# Proteins of laser-captured fascicles from human anterior tibialis tendon, middle-aged donors

The anterior tibialis tendon positions the foot rather than storing elastic energy, making it a functional contrast to the Achilles tendon. Collagen-rich fascicle regions were laser-microdissected from longitudinal sections of tendons from donors aged 31 to 58 and analysed by label-free LC-MS/MS.

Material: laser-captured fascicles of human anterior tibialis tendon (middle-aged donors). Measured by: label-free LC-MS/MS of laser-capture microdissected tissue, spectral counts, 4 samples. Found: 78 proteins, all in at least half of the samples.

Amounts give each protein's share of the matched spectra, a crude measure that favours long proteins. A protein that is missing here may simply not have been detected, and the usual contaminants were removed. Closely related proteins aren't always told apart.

Collagen alpha-1(XII) chain (COL12A1): 9.9%; Albumin (ALB): 8.3%; Collagen alpha-1(I) chain (COL1A1): 6.7%; Cartilage oligomeric matrix protein (COMP): 6.2%; Collagen alpha-3(VI) chain (COL6A3): 5.9%; Collagen alpha-2(I) chain (COL1A2): 5.5%; Decorin (DCN): 4.3%; Prolargin (PRELP): 3.5%; Fibrillin-1 (FBN1): 3.1%; Cartilage intermediate layer protein 1 (CILP): 3%; Fibromodulin (FMOD): 2.6%; Vimentin (VIM): 2.4%; Serotransferrin (TF): 2%; Biglycan (BGN): 2%; Lumican (LUM): 1.6%; Actin, cytoplasmic 1 (ACTB): 1.5%.
Thrombospondin-1 (THBS1): 1.4%, detected in 3 of 4; Cartilage intermediate layer protein 2 (CILP2): 1.3%; Collagen alpha-1(VI) chain (COL6A1): 1.2%; Immunoglobulin kappa light chain (P0DOX7): 1.2%; Clusterin (CLU): 1.2%; Serum amyloid P-component (APCS): 1.1%; Immunoglobulin gamma-1 heavy chain (P0DOX5): 1.1%; Fibronectin (FN1): 1%; Immunoglobulin heavy constant alpha 1 (IGHA1): 1%; Vitronectin (VTN): 1%; Collagen alpha-2(VI) chain (COL6A2): 1%; Thrombospondin-4 (THBS4): 0.99%; Hemoglobin subunit beta (HBB): 0.97%; Immunoglobulin heavy constant gamma 2 (IGHG2): 0.95%; Alpha-1-antitrypsin (SERPINA1): 0.89%; Mimecan (OGN): 0.71%.
Asporin (ASPN): 0.71%; Complement C3 (C3): 0.69%; Haptoglobin (HP): 0.64%, detected in 2 of 4; Annexin A2 (ANXA2): 0.62%; Phospholipase A2, membrane associated (PLA2G2A): 0.61%; Hemoglobin subunit alpha (HBA1): 0.54%; Proteoglycan 4 (PRG4): 0.51%, detected in 3 of 4; Tenomodulin (TNMD): 0.51%; Apolipoprotein A-I (APOA1): 0.47%; Protein AMBP (AMBP): 0.41%; Stromelysin-1 (MMP3): 0.41%, detected in 3 of 4; Alpha-1-antichymotrypsin (SERPINA3): 0.38%; Myocilin (MYOC): 0.38%, detected in 3 of 4; Inter-alpha-trypsin inhibitor heavy chain H1 (ITIH1): 0.37%; Pigment epithelium-derived factor (SERPINF1): 0.37%; Collagen alpha-1(III) chain (COL3A1): 0.36%.
Gelsolin (GSN): 0.33%; Immunoglobulin lambda-1 light chain (P0DOX8): 0.31%; Tenascin-X (TNXB): 0.3%, detected in 3 of 4; Transforming growth factor-beta-induced protein ig-h3 (TGFBI): 0.3%; Fibrinogen gamma chain (FGG): 0.24%, detected in 2 of 4; Annexin A5 (ANXA5): 0.23%, detected in 3 of 4; Creatine kinase M-type (CKM): 0.2%, detected in 3 of 4; Galectin-1 (LGALS1): 0.2%; Annexin A1 (ANXA1): 0.2%; Metalloproteinase inhibitor 3 (TIMP3): 0.2%; Calmodulin-1 (CALM1): 0.2%; Pyruvate kinase PKM (PKM): 0.2%, detected in 3 of 4; Histone H2A type 1-B/E (H2AC4/H2AC1): 0.2%; Tenascin (TNC): 0.19%, detected in 3 of 4; Lactadherin (MFGE8): 0.19%, detected in 3 of 4; Histone H2B type 1-D (H2BC5): 0.18%.
Kininogen-1 (KNG1): 0.18%; Histone H4 (H4C1): 0.18%, detected in 3 of 4; Fibulin-1 (FBLN1): 0.17%, detected in 3 of 4; Protein-lysine 6-oxidase (LOX): 0.17%, detected in 3 of 4; Heat shock 70 kDa protein 1A (HSPA1A): 0.17%, detected in 3 of 4; Fibrinogen alpha chain (FGA): 0.16%, detected in 2 of 4; Fibrinogen beta chain (FGB): 0.16%, detected in 2 of 4; Glyceraldehyde-3-phosphate dehydrogenase (GAPDH): 0.15%, detected in 3 of 4; Protein S100-A6 (S100A6): 0.15%, detected in 3 of 4; Hemopexin (HPX): 0.14%, detected in 2 of 4; All-trans-retinol dehydrogenase [NAD(+)] ADH1B (ADH1B): 0.11%, detected in 2 of 4; Complement factor H (CFH): 0.08%, detected in 2 of 4; Ceruloplasmin (CP): 0.08%, detected in 2 of 4; Complement factor B (CFB): 0.08%, detected in 2 of 4.

Collagen XII, collagen I, COMP and collagen VI lead the list, with the proteoglycans decorin, prolargin, fibromodulin and biglycan close behind. The tendon-specific marker tenomodulin and lubricin (PRG4) were detected. Haemoglobin, immunoglobulins and other plasma proteins reflect blood within the tissue.